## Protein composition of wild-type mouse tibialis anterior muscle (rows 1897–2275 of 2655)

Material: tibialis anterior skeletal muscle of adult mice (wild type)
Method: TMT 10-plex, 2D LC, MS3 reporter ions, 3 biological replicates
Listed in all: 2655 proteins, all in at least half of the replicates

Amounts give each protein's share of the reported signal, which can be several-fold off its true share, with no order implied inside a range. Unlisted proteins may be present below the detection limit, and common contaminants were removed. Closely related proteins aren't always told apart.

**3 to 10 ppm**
4931406C07Rik
Abcc1
Abcf1
Abhd14b
Abhd16a
Ablim1
Acot8
Acox3
Acsf3
Actl6a
Actr1a
Actr1b
Adck1
Add1
Adhfe1
Adi1
Ado
Adpgk
Afdn
Akt1
Alad
Aldh1l1
Alg2
Ap3d1
Arfgap1
Arhgap17
Arhgdib
Armc1
Armc10
Arpc1b
Arpc3
Arpc5l
Arrb1
Art1
Ate1
Atg3
Atp13a1
Atp1b3
Atp6v0d1
Atp6v1f
Aup1
B2m
Bag1
Bag6
Bccip
Bckdhb
Bnip1
Bola3
Btf3l4
C2cd2
C5
C7
C8b
Cab39l
Card19
Cav3
Ccdc127
Ccz1
Cd151
Cd200
Cd38
Cd47
Cdh5
Cdk16
Cdk5rap3
Cdv3
Celf1
Cfd
Chac2
Chmp2a
Chp1
Chpt1
Ciao3
Cirbp
Ckap5
Clic5
Clint1
Clns1a
Cmas
Comtd1
Copg2
Copz1
Coro1a
Coro7
Cox15
Cox7a2l
Cpne1
Creld1
Ctps1
Cyth1
Dbnl
Dcps
Ddx19b
Ddx3x
Dhrs1
Dhrs7
Dhrs7b
Dis3l2
Dmac2l
Dnaaf5
Dnaja1
Dnajb12
Dnajc3
Dnajc7
Dpp8
Drg2
Dync1li2
Echdc2
Efhd2
Egfr
Eif2b4
Eif2b5
Eif2d
Eif2s3x
Eif4g3
Eif4h
Elp1
Emc4
Enpep
Ensa
Entpd5
Epm2aip1
Eps15l1
Erh
Esam
Fabp5
Fadd
Fars2
Fbln5
Fkbp2
Flii
Fmnl2
Fmo1
Fntb
Fyco1
Galm
Gamt
Gapvd1
Gar1
Gbp2
Gclm
Get4
Ghitm
Glg1
Gna11
Gna13
Gnaq
Gpaa1
Grcc10
Grsf1
Gsk3a
Gtpbp1
Gucy1b1
Guf1
Guk1
Hacd3
Hars2
Hcfc1
Herc4
Hook3
Hprt1
Hrg
Hscb
Hsd17b12
Hspbp1
Inhca
Ist1
Itga1
Itgav
Jup
Kank2
Kcna7
Kcnj11
Khsrp
Kif1b
Kifbp
Klc1
Kpna1
Lamtor2
Lamtor5
Larp1
Lasp1
Lbr
Lclat1
Ldhd
Lemd2
Lnpep
Lpgat1
Lrrc39
Lrrc57
Lsm12
Lztfl1
Man2c1
Manf
Mapk3
Mapkapk3
Marchf5
Mcat
Mcfd2
Mcpt4
Mia3
Micu1
Mpp1
Mri1
Mrpl17
Mrpl19
Mrpl20
Mrpl22
Mrpl23
Mrpl27
Mrpl39
Mrpl41
Mrpl46
Mrpl9
Mrps10
Mrps2
Mrps26
Mrps31
Mrps7
Mterf2
Mtor
Mul1
Myh10
Naa15
Naa25
Napg
Nck1
Nckap1
Ndufaf6
Nes
Neu2
Nfix
Nhlrc2
Nt5dc3
Ntmt1
Ntpcr
Nudt13
Nudt3
Nup205
Odr4
Ogt
Opa3
Osbpl6
P4ha1
Pafah1b2
Paip1
Pakap
Palmd
Pam16
Parl
Parp1
Pcp4l1
Pde12
Pecr
Pef1
Pepd
Pex19
Pgm3
Pip4k2b
Plcd1
Plcd4
Plpp3
Pnp
Poldip2
Popdc2
Ppih
Ppm1f
Ppp6r3
Ppt1
Preb
Prkag3
Prmt5
Prrc1
Ptbp1
Puf60
Pygb
QNG1
Rab24
Rab5c
Rab6a
Rab8b
Rae1
Raly
Ranbp3
Rcn3
Retreg1
Rfesd
Rhog
Rmnd1
Rnf114
Rwdd1
Sap18
Saraf
Scn1b
Sco1
Sec13
Sec63
Senp8
Septin11
Septin8
Serpina3n
Serpina6
Sf3b1
Sh3bgrl
Sh3bgrl3
Slc25a15
Slc25a35
Slc25a42
Slc27a4
Slc41a3
Snx6
Sparc
Spcs2
Spcs3
Srp68
Stat3
Stom
Strip1
Stx8
Sult1a1
Supv3l1
Syap1
Sync
Tbc1d9b
Tbcb
Tbcd
Tbl2
Tefm
Tex264
Thbs1
Thtpa
Thumpd1
Timmdc1
Tmem126b
Tmem186
Tmem33
Tmlhe
Tmod3
Tmx4
Tnc
Tnpo1
Tomm40l
Top2b
Tor1b
Tppp
Tpr
Tprg1l
Tpsab1
Tra2b
Trappc3
Trim63
Ttc19
Ttll12
Txndc17
U2af1
Uaca
Ube2f
Ube2i
Ube3c
Ubl4a
Ublcp1
Ubqln2
Ubr1
Ubr3
Ubxn6
Ufsp2
Urod
Vamp7
Vps28
Vps33a
Vps4a
Vps4b
Vtn
Vwa1
Wipi1
Wipi2
Xpo7
Xrn1
Yars2